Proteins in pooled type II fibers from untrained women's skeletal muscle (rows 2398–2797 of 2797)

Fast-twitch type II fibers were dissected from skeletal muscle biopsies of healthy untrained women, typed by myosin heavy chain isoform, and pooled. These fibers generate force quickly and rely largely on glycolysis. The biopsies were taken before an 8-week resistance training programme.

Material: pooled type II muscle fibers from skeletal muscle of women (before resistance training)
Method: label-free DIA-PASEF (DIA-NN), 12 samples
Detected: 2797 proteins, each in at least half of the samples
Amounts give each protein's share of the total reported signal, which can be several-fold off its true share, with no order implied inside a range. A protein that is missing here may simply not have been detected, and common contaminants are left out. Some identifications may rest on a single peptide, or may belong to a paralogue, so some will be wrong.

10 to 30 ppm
gene_name	protein_id	protein
ABCB7	O75027	Iron-sulfur clusters transporter ABCB7, mitochondrial
ABHD5	Q8WTS1	1-acylglycerol-3-phosphate O-acyltransferase ABHD5
ADD1	P35611	Alpha-adducin
AFM	P43652	Afamin
AGPS	O00116	Alkyldihydroxyacetonephosphate synthase, peroxisomal
AGRN	O00468	Agrin
AGT	P01019	Angiotensinogen
AIP	O00170	AH receptor-interacting protein
AMPD3	Q01432	AMP deaminase 3
AP1M1	Q9BXS5	AP-1 complex subunit mu-1
APOO	Q9BUR5	MICOS complex subunit MIC26
ARF5	P84085	ADP-ribosylation factor 5
ARPC1A	Q92747	Actin-related protein 2/3 complex subunit 1A
ARPC1B	O15143	Actin-related protein 2/3 complex subunit 1B
ASB14	A6NK59	Ankyrin repeat and SOCS box protein 14
ATP1B4	Q9UN42	Protein ATP1B4
B3GLCT	Q6Y288	Beta-1,3-glucosyltransferase
BCO2	Q9BYV7	Carotenoid-cleaving dioxygenase, mitochondrial
BNIP1	Q12981	Vesicle transport protein SEC20
BORCS7	Q96B45	BLOC-1-related complex subunit 7
BTF3	P20290	Transcription factor BTF3
C19orf12	Q9NSK7	Protein C19orf12
C4orf54	D6RIA3	Uncharacterized protein C4orf54
CALCOCO2	Q13137	Calcium-binding and coiled-coil domain-containing protein 2
CASP7	P55210	Caspase-7
CBFB	Q13951	Core-binding factor subunit beta
CBX3	Q13185	Chromobox protein homolog 3
CCAR2	Q8N163	Cell cycle and apoptosis regulator protein 2
CLASP1	Q7Z460	CLIP-associating protein 1
CLIC4	Q9Y696	Chloride intracellular channel protein 4
COBL	O75128	Protein cordon-bleu
COL6A6	A6NMZ7	Collagen alpha-6(VI) chain
COPB2	P35606	Coatomer subunit beta'
COX11	Q9Y6N1	Cytochrome c oxidase assembly protein COX11, mitochondrial
CTF1	Q16619	Cardiotrophin-1
CTSL	P07711	Procathepsin L
CTSZ	Q9UBR2	Cathepsin Z
CTTN	Q14247	Src substrate cortactin
DDAH2	O95865	Putative hydrolase DDAH2
DDRGK1	Q96HY6	DDRGK domain-containing protein 1
DFFA	O00273	DNA fragmentation factor subunit alpha
DHODH	Q02127	Dihydroorotate dehydrogenase (quinone), mitochondrial
DRG1	Q9Y295	Developmentally-regulated GTP-binding protein 1
DUSP22	Q9NRW4	Dual specificity protein phosphatase 22
DYRK1A	Q13627	Dual specificity tyrosine-phosphorylation-regulated kinase 1A
EFHD1	Q9BUP0	EF-hand domain-containing protein D1
EIF3E	P60228	Eukaryotic translation initiation factor 3 subunit E
EMC8	O43402	ER membrane protein complex subunit 8
EPB42	P16452	Protein 4.2
F12	P00748	Coagulation factor XII
FAM120A	Q9NZB2	Constitutive coactivator of PPAR-gamma-like protein 1
FBLN2	P98095	Fibulin-2
FNTB	P49356	Protein farnesyltransferase subunit beta
GGA1	Q9UJY5	ADP-ribosylation factor-binding protein GGA1
GMPR2	Q9P2T1	GMP reductase 2
GPT2	Q8TD30	Alanine aminotransferase 2
GUF1	Q8N442	Translation factor GUF1, mitochondrial
HLA-C	P10321	HLA class I histocompatibility antigen, C alpha chain
HMGB2	P26583	High mobility group protein B2
HNRNPR	O43390	Heterogeneous nuclear ribonucleoprotein R
HPR	P00739	Haptoglobin-related protein
IGKV2-28	A0A075B6P5	Immunoglobulin kappa variable 2-28
IMPACT	Q9P2X3	Protein IMPACT
JPT2	Q9H910	Jupiter microtubule associated homolog 2
KIAA1191	Q96A73	Putative monooxygenase p33MONOX
KIAA1671	Q9BY89	Uncharacterized protein KIAA1671
KPNA6	O60684	Importin subunit alpha-7
LARP4	Q71RC2	La-related protein 4
LMAN2	Q12907	Vesicular integral-membrane protein VIP36
LRRC14B	A6NHZ5	Leucine-rich repeat-containing protein 14B
MFN1	Q8IWA4	Mitofusin-1
MRC2	Q9UBG0	C-type mannose receptor 2
MRPL3	P09001	Large ribosomal subunit protein uL3m
MRPL43	Q8N983	Large ribosomal subunit protein mL43
MRPL49	Q13405	Large ribosomal subunit protein mL49
MRPS31	Q92665	Small ribosomal subunit protein mS31
MRPS35	P82673	Small ribosomal subunit protein mS35
MTOR	P42345	Serine/threonine-protein kinase mTOR
MYOF	Q9NZM1	Myoferlin
NARS2	Q96I59	Asparaginyl-tRNA synthetase
NBAS	A2RRP1	NBAS subunit of NRZ tethering complex
NFIC	P08651	Nuclear factor 1 C-type
NFIX	Q14938	Nuclear factor 1 X-type
NUDCD3	Q8IVD9	NudC domain-containing protein 3
NUP54	Q7Z3B4	Nucleoporin p54
OSTC	Q9NRP0	Oligosaccharyltransferase complex subunit OSTC
PCNP	Q8WW12	PEST proteolytic signal-containing nuclear protein
PGPEP1	Q9NXJ5	Pyroglutamyl-peptidase 1
PNN	Q9H307	Pinin
POLR2I	P36954	DNA-directed RNA polymerase II subunit RPB9
PPP1R12A	O14974	Protein phosphatase 1 regulatory subunit 12A
PSPC1	Q8WXF1	Paraspeckle component 1
PTMS	P20962	Parathymosin
PXN	P49023	Paxillin
RAB35	Q15286	Ras-related protein Rab-35
RAB6A	P20340	Ras-related protein Rab-6A
RALY	Q9UKM9	RNA-binding protein Raly
RASA4	O43374	Ras GTPase-activating protein 4
RBM20	Q5T481	RNA-binding protein 20
RBP1	P09455	Retinol-binding protein 1
REXO2	Q9Y3B8	Oligoribonuclease, mitochondrial
RFTN1	Q14699	Raftlin
RNF170	Q96K19	E3 ubiquitin-protein ligase RNF170
RNF7	Q9UBF6	RING-box protein 2
RPS29	P62273	Small ribosomal subunit protein uS14
SAE1	Q9UBE0	SUMO-activating enzyme subunit 1
SEPTIN9	Q9UHD8	Septin-9
SLC25A24	Q6NUK1	Mitochondrial adenyl nucleotide antiporter SLC25A24
SNF8	Q96H20	Vacuolar-sorting protein SNF8
SNX6	Q9UNH7	Sorting nexin-6
SRP14	P37108	Signal recognition particle 14 kDa protein
TCERG1	O14776	Transcription elongation regulator 1
TGFB1I1	O43294	Transforming growth factor beta-1-induced transcript 1 protein
THEM4	Q5T1C6	Acyl-coenzyme A thioesterase THEM4
THNSL2	Q86YJ6	Threonine synthase-like 2
THRAP3	Q9Y2W1	Thyroid hormone receptor-associated protein 3
THY1	P04216	Thy-1 membrane glycoprotein
TNFAIP2	Q03169	Tumor necrosis factor alpha-induced protein 2
TOMM20	Q15388	Mitochondrial import receptor subunit TOM20 homolog
TRIM21	P19474	E3 ubiquitin-protein ligase TRIM21
TUBG1	P23258	Tubulin gamma-1 chain
UACA	Q9BZF9	Uveal autoantigen with coiled-coil domains and ankyrin repeats
UFL1	O94874	E3 UFM1-protein ligase 1
UQCC2	Q9BRT2	Ubiquinol-cytochrome c reductase complex assembly factor 2
VAMP2	P63027	Vesicle-associated membrane protein 2
VPS37A	Q8NEZ2	Vacuolar protein sorting-associated protein 37A
VTA1	Q9NP79	Vacuolar protein sorting-associated protein VTA1 homolog
WDR44	Q5JSH3	WD repeat-containing protein 44

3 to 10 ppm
symbol	accession	description
AAGAB	Q6PD74	Alpha- and gamma-adaptin-binding protein p34
AASS	Q9UDR5	Alpha-aminoadipic semialdehyde synthase, mitochondrial
ABCC1	P33527	Multidrug resistance-associated protein 1
ABCC9	O60706	ATP-binding cassette sub-family C member 9
ABCF2	Q9UG63	ATP-binding cassette sub-family F member 2
ABRACL	Q9P1F3	Costars family protein ABRACL
ACLY	P53396	ATP-citrate synthase
ACOT1	Q86TX2	Acyl-coenzyme A thioesterase 1
ADGRE5	P48960	Adhesion G protein-coupled receptor E5
ADIRF	Q15847	Adipogenesis regulatory factor
AGFG1	P52594	Arf-GAP domain and FG repeat-containing protein 1
AGMAT	Q9BSE5	Guanidino acid hydrolase, mitochondrial
AGPAT3	Q9NRZ7	1-acyl-sn-glycerol-3-phosphate acyltransferase gamma
AK6	Q9Y3D8	Adenylate kinase isoenzyme 6
AKAP7	Q9P0M2	A-kinase anchor protein 7 isoform gamma
ALDH16A1	Q8IZ83	Aldehyde dehydrogenase family 16 member A1
ANP32A	P39687	Acidic leucine-rich nuclear phosphoprotein 32 family member A
AP1G1	O43747	AP-1 complex subunit gamma-1
API5	Q9BZZ5	Apoptosis inhibitor 5
APOC3	P02656	Apolipoprotein C-III
APOL2	Q9BQE5	Apolipoprotein L2
ARHGAP10	A1A4S6	Rho GTPase-activating protein 10
ARHGEF6	Q15052	Rho guanine nucleotide exchange factor 6
ARL8A	Q96BM9	ADP-ribosylation factor-like protein 8A
ARMC10	Q8N2F6	Armadillo repeat-containing protein 10
ARMC6	Q6NXE6	Armadillo repeat-containing protein 6
ASPSCR1	Q9BZE9	Tether containing UBX domain for GLUT4
ATG7	O95352	Ubiquitin-like modifier-activating enzyme ATG7
ATP5IF1	Q9UII2	ATPase inhibitor, mitochondrial
ATP6V0D1	P61421	V-type proton ATPase subunit d 1
ATP6V1D	Q9Y5K8	V-type proton ATPase subunit D
ATP6V1H	Q9UI12	V-type proton ATPase subunit H
BCAP29	Q9UHQ4	B-cell receptor-associated protein 29
C12orf57	Q99622	Protein C10
C6orf136	Q5SQH8	Uncharacterized protein C6orf136
CAMKV	Q8NCB2	CaM kinase-like vesicle-associated protein
CCDC28B	Q9BUN5	Coiled-coil domain-containing protein 28B
CD2AP	Q9Y5K6	CD2-associated protein
CD81	P60033	CD81 antigen
CD93	Q9NPY3	Complement component C1q receptor
CDC123	O75794	Translation initiation factor eIF2 assembly protein
CHCHD6	Q9BRQ6	MICOS complex subunit MIC25
CHMP4B	Q9H444	Charged multivesicular body protein 4b
CLPX	O76031	ATP-dependent clpX-like chaperone, mitochondrial
CNIH4	Q9P003	Protein cornichon homolog 4
COA4	Q9NYJ1	Cytochrome c oxidase assembly factor 4 homolog, mitochondrial
COG2	Q14746	Conserved oligomeric Golgi complex subunit 2
COMMD9	Q9P000	COMM domain-containing protein 9
COX7A2L	O14548	Cytochrome c oxidase subunit 7A2-like, mitochondrial
CPOX	P36551	Oxygen-dependent coproporphyrinogen-III oxidase, mitochondrial
CPSF7	Q8N684	Cleavage and polyadenylation specificity factor subunit 7
CRBN	Q96SW2	Protein cereblon
CRYZL1	O95825	Quinone oxidoreductase-like protein 1
CTNNA1	P35221	Catenin alpha-1
CTSC	P53634	Dipeptidyl peptidase 1
CYTH1	Q15438	Cytohesin-1
DHPS	P49366	Deoxyhypusine synthase
DHRS4	Q9BTZ2	Dehydrogenase/reductase SDR family member 4
DHX15	O43143	ATP-dependent RNA helicase DHX15
DMAC1	Q96GE9	Distal membrane-arm assembly complex protein 1
DNAJB6	O75190	DnaJ homolog subfamily B member 6
DNASE1L1	P49184	Deoxyribonuclease-1-like 1
DPP7	Q9UHL4	Dipeptidyl peptidase 2
DUSP13B	Q9UII6	Dual specificity protein phosphatase 13B
DYNC1I1	O14576	Cytoplasmic dynein 1 intermediate chain 1
DYNLT3	P51808	Dynein light chain Tctex-type 3
EGLN1	Q9GZT9	Egl nine homolog 1
EIF1AY	O14602	Eukaryotic translation initiation factor 1A, Y-chromosomal
EIPR1	Q53HC9	EARP and GARP complex-interacting protein 1
EMC10	Q5UCC4	ER membrane protein complex subunit 10
ENPP4	Q9Y6X5	Bis(5'-adenosyl)-triphosphatase ENPP4
EPS15	P42566	Epidermal growth factor receptor substrate 15
EPS15L1	Q9UBC2	Epidermal growth factor receptor substrate 15-like 1
ERGIC1	Q969X5	Endoplasmic reticulum-Golgi intermediate compartment protein 1
ETF1	P62495	Eukaryotic peptide chain release factor subunit 1
FBXO40	Q9UH90	F-box only protein 40
FBXO7	Q9Y3I1	F-box only protein 7
FCGRT	P55899	IgG receptor FcRn large subunit p51
FDX2	Q6P4F2	Ferredoxin-2, mitochondrial
G6PD	P11413	Glucose-6-phosphate 1-dehydrogenase
GAPVD1	Q14C86	GTPase-activating protein and VPS9 domain-containing protein 1
GCLC	P48506	Glutamate--cysteine ligase catalytic subunit
GDE1	Q9NZC3	Glycerophosphodiester phosphodiesterase 1
GHITM	Q9H3K2	Growth hormone-inducible transmembrane protein
GLRX2	Q9NS18	Glutaredoxin-2, mitochondrial
GNA13	Q14344	Guanine nucleotide-binding protein subunit alpha-13
GNL1	P36915	Guanine nucleotide-binding protein-like 1
GSTM4	Q03013	Glutathione S-transferase Mu 4
GSTT2	P0CG29	Glutathione S-transferase theta-2
HBS1L	Q9Y450	HBS1-like protein
HMOX1	P09601	Heme oxygenase 1
HOMER3	Q9NSC5	Homer protein homolog 3
HOPX	Q9BPY8	Homeodomain-only protein
HSBP1	O75506	Heat shock factor-binding protein 1
HYCC1	Q9BYI3	Hyccin
IFITM3	Q01628	Interferon-induced transmembrane protein 3
ILF3	Q12906	Interleukin enhancer-binding factor 3
ILKAP	Q9H0C8	Integrin-linked kinase-associated serine/threonine phosphatase 2C
IQSEC1	Q6DN90	IQ motif and SEC7 domain-containing protein 1
IRGQ	Q8WZA9	Immunity-related GTPase family Q protein
ISCU	Q9H1K1	Iron-sulfur cluster assembly enzyme ISCU
JMJD7	P0C870	Bifunctional peptidase and (3S)-lysyl hydroxylase JMJD7
KCMF1	Q9P0J7	E3 ubiquitin-protein ligase KCMF1
KHDRBS1	Q07666	KH domain-containing, RNA-binding, signal transduction-associated protein 1
KMT2A	Q03164	Histone-lysine N-methyltransferase 2A
LARS2	Q15031	Leucine--tRNA ligase, mitochondrial
LDAF1	Q96B96	Lipid droplet assembly factor 1
LMAN2L	Q9H0V9	VIP36-like protein
LNPEP	Q9UIQ6	Leucyl-cystinyl aminopeptidase
LSM14A	Q8ND56	Protein LSM14 homolog A
LTBP4	Q8N2S1	Latent-transforming growth factor beta-binding protein 4
LTN1	O94822	E3 ubiquitin-protein ligase listerin
LYRM4	Q9HD34	LYR motif-containing protein 4
MAN2A2	P49641	Alpha-mannosidase 2x
MIA3	Q5JRA6	Transport and Golgi organization protein 1 homolog
MICOS13	Q5XKP0	MICOS complex subunit MIC13
MICU2	Q8IYU8	Calcium uptake protein 2, mitochondrial
MIEF1	L0R8F8	Mitochondrial ribosome and complex I assembly factor AltMIEF1
MKNK1	Q9BUB5	MAP kinase-interacting serine/threonine-protein kinase 1
MLF2	Q15773	Myeloid leukemia factor 2
MMAA	Q8IVH4	Methylmalonic aciduria type A protein, mitochondrial
MOCS3	O95396	Adenylyltransferase and sulfurtransferase MOCS3
MRPL15	Q9P015	Large ribosomal subunit protein uL15m
MRPL40	Q9NQ50	Large ribosomal subunit protein mL40
MRPL50	Q8N5N7	Large ribosomal subunit protein mL50
MRPL53	Q96EL3	Large ribosomal subunit protein mL53
MRPS10	P82664	Small ribosomal subunit protein uS10m
MRPS11	P82912	Small ribosomal subunit protein uS11m
MRPS25	P82663	Small ribosomal subunit protein mS25
MT-ND4	P03905	NADH-ubiquinone oxidoreductase chain 4
MTDH	Q86UE4	Protein LYRIC
MTRF1L	Q9UGC7	Peptide chain release factor 1-like, mitochondrial
MVP	Q14764	Major vault protein
MYH11	P35749	Myosin-11
MYO18B	Q8IUG5	Unconventional myosin-XVIIIb
MYORG	Q6NSJ0	Myogenesis-regulating glycosidase
NASP	P49321	Nuclear autoantigenic sperm protein
NDRG3	Q9UGV2	Protein NDRG3
NEDD4	P46934	E3 ubiquitin-protein ligase NEDD4
NHERF2	Q15599	Na(+)/H(+) exchange regulatory cofactor NHE-RF2
NMT1	P30419	Glycylpeptide N-tetradecanoyltransferase 1
NOL6	Q9H6R4	Nucleolar protein 6
NT5C2	P49902	Cytosolic purine 5'-nucleotidase
NTAQ1	Q96HA8	Protein N-terminal glutamine amidohydrolase
NUBP1	P53384	Cytosolic Fe-S cluster assembly factor NUBP1
NUBPL	Q8TB37	Iron-sulfur cluster transfer protein NUBPL
NUCB2	P80303	Nucleobindin-2
NUP133	Q8WUM0	Nuclear pore complex protein Nup133
NUP155	O75694	Nuclear pore complex protein Nup155
ODR4	Q5SWX8	Protein odr-4 homolog
ORAI1	Q96D31	Calcium release-activated calcium channel protein 1
OSBPL9	Q96SU4	Oxysterol-binding protein-related protein 9
OSGEP	Q9NPF4	tRNA N6-adenosine threonylcarbamoyltransferase
OSTF1	Q92882	Osteoclast-stimulating factor 1
OTUD4	Q01804	OTU domain-containing protein 4
OXR1	Q8N573	Oxidation resistance protein 1
PALM2AKAP2	Q9Y2D5	PALM2-AKAP2 fusion protein
PANX1	Q96RD7	Pannexin-1
PDE4D	Q08499	3',5'-cyclic-AMP phosphodiesterase 4D
PDF	Q9HBH1	Peptide deformylase, mitochondrial
PDLIM2	Q96JY6	PDZ and LIM domain protein 2
PECAM1	P16284	Platelet endothelial cell adhesion molecule
PHYH	O14832	Phytanoyl-CoA dioxygenase, peroxisomal
PLCB1	Q9NQ66	1-phosphatidylinositol 4,5-bisphosphate phosphodiesterase beta-1
PML	P29590	Protein PML
PNPLA6	Q8IY17	Patatin-like phospholipase domain-containing protein 6
POLR2B	P30876	DNA-directed RNA polymerase II subunit RPB2
POLR2H	P52434	DNA-directed RNA polymerases I, II, and III subunit RPABC3
PPCDC	Q96CD2	Phosphopantothenoylcysteine decarboxylase
PPM1F	P49593	Protein phosphatase 1F
PPP1R14B	Q96C90	Protein phosphatase 1 regulatory subunit 14B
PPP4R1	Q8TF05	Serine/threonine-protein phosphatase 4 regulatory subunit 1
PPP6C	O00743	Serine/threonine-protein phosphatase 6 catalytic subunit
PPP6R1	Q9UPN7	Serine/threonine-protein phosphatase 6 regulatory subunit 1
PPP6R2	O75170	Serine/threonine-protein phosphatase 6 regulatory subunit 2
PRPF8	Q6P2Q9	Pre-mRNA-processing-splicing factor 8
PRRC2A	P48634	Protein PRRC2A
PSMB8	P28062	Proteasome subunit beta type-8
PTER	Q96BW5	N-acetyltaurine hydrolase
PTGR3	Q8N4Q0	Prostaglandin reductase 3
QRICH1	Q2TAL8	Transcriptional regulator QRICH1
RAB1A	P62820	Ras-related protein Rab-1A
RAE1	P78406	mRNA export factor RAE1
RAP1B	P61224	Ras-related protein Rap-1b
RBFOX1	Q9NWB1	RNA binding protein fox-1 homolog 1
RCC1L	Q96I51	RCC1-like G exchanging factor-like protein
RGN	Q15493	Regucalcin
RGS10	O43665	Regulator of G-protein signaling 10
RHOT1	Q8IXI2	Mitochondrial Rho GTPase 1
RIGI	O95786	Antiviral innate immune response receptor RIG-I
RMND5A	Q9H871	E3 ubiquitin-protein transferase RMND5A
RPA2	P15927	Replication protein A 32 kDa subunit
RPL19	P84098	Large ribosomal subunit protein eL19
RPL3	P39023	Large ribosomal subunit protein uL3
RPL32	P62910	Large ribosomal subunit protein eL32
RPL35	P42766	Large ribosomal subunit protein uL29
RPS24	P62847	Small ribosomal subunit protein eS24
RUFY1	Q96T51	RUN and FYVE domain-containing protein 1
RUVBL2	Q9Y230	RuvB-like 2
S100A12	P80511	Protein S100-A12
SCAPER	Q9BY12	S phase cyclin A-associated protein in the endoplasmic reticulum
SDCBP	O00560	Syntenin-1
SF3A3	Q12874	Splicing factor 3A subunit 3
SH3BGRL	O75368	Adapter SH3BGRL
SIL1	Q9H173	Nucleotide exchange factor SIL1
SIPA1	Q96FS4	Signal-induced proliferation-associated protein 1
SLC25A42	Q86VD7	Mitochondrial coenzyme A transporter SLC25A42
SLC25A5	P05141	ADP/ATP translocase 2
SMAD2	Q15796	Mothers against decapentaplegic homolog 2
SMARCC2	Q8TAQ2	SWI/SNF complex subunit SMARCC2
SMU1	Q2TAY7	WD40 repeat-containing protein SMU1
SNCA	P37840	Alpha-synuclein
SNX1	Q13596	Sorting nexin-1
SNX21	Q969T3	Sorting nexin-21
SPCS1	Q9Y6A9	Signal peptidase complex subunit 1
SRPRA	P08240	Signal recognition particle receptor subunit alpha
SRSF10	O75494	Serine/arginine-rich splicing factor 10
STARD10	Q9Y365	START domain-containing protein 10
STAU2	Q9NUL3	Double-stranded RNA-binding protein Staufen homolog 2
STRN	O43815	Striatin
STX5	Q13190	Syntaxin-5
STX7	O15400	Syntaxin-7
SYPL1	Q16563	Synaptophysin-like protein 1
SZRD1	Q7Z422	SUZ RNA-binding domain-containing
TATDN3	Q17R31	Deoxyribonuclease TATDN3
TIMM17A	Q99595	Mitochondrial import inner membrane translocase subunit Tim17-A
TMED2	Q15363	Transmembrane emp24 domain-containing protein 2
TMX2	Q9Y320	Thioredoxin-related transmembrane protein 2
TPD52L1	Q16890	Tumor protein D53
TRPT1	Q86TN4	tRNA 2'-phosphotransferase 1
TUBB2A	Q13885	Tubulin beta-2A chain
TXNDC9	O14530	Thioredoxin domain-containing protein 9
UAP1	Q16222	UDP-N-acetylhexosamine pyrophosphorylase
UBE3C	Q15386	Ubiquitin-protein ligase E3C
UBFD1	O14562	Ubiquitin domain-containing protein UBFD1
UBQLN4	Q9NRR5	Ubiquilin-4
UBR1	Q8IWV7	E3 ubiquitin-protein ligase UBR1
USP13	Q92995	Ubiquitin carboxyl-terminal hydrolase 13
VAC14	Q08AM6	Protein VAC14 homolog
VPS13A	Q96RL7	Intermembrane lipid transfer protein VPS13A
VPS28	Q9UK41	Vacuolar protein sorting-associated protein 28 homolog
VPS36	Q86VN1	Vacuolar protein-sorting-associated protein 36
VPS37C	A5D8V6	Vacuolar protein sorting-associated protein 37C
VWA1	Q6PCB0	von Willebrand factor A domain-containing protein 1
WASHC2A	Q641Q2	WASH complex subunit 2A
WDR26	Q9H7D7	WD repeat-containing protein 26
YAP1	P46937	Transcriptional coactivator YAP1
YARS2	Q9Y2Z4	Tyrosine--tRNA ligase, mitochondrial
YME1L1	Q96TA2	ATP-dependent zinc metalloprotease YME1L1

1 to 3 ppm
gene	accession	description
ACTG1	P63261	Actin, cytoplasmic 2
AGBL1	Q96MI9	Cytosolic carboxypeptidase 4
ARFIP1	P53367	Arfaptin-1
ASB5	Q8WWX0	Ankyrin repeat and SOCS box protein 5
BCL2	P10415	Apoptosis regulator Bcl-2
CA14	Q9ULX7	Carbonic anhydrase 14
CKAP5	Q14008	Cytoskeleton-associated protein 5
COPS7B	Q9H9Q2	COP9 signalosome complex subunit 7b
ENPP1	P22413	Ectonucleotide pyrophosphatase/phosphodiesterase family member 1
EXOSC6	Q5RKV6	Exosome complex component MTR3
FAM114A1	Q8IWE2	Protein NOXP20
IGHV4-61	A0A0C4DH41	Immunoglobulin heavy variable 4-61
IPO4	Q8TEX9	Importin-4
LUC7L2	Q9Y383	Putative RNA-binding protein Luc7-like 2
MRPS5	P82675	Small ribosomal subunit protein uS5m
MTFMT	Q96DP5	Methionyl-tRNA formyltransferase, mitochondrial
MYO1B	O43795	Unconventional myosin-Ib
PTMA	P06454	Prothymosin alpha
SCLY	Q96I15	Selenocysteine lyase
TBCEL	Q5QJ74	Tubulin-specific chaperone cofactor E-like protein
TIMM23	O14925	Mitochondrial import inner membrane translocase subunit Tim23
TMEM186	Q96B77	Transmembrane protein 186
UCHL5	Q9Y5K5	Ubiquitin carboxyl-terminal hydrolase isozyme L5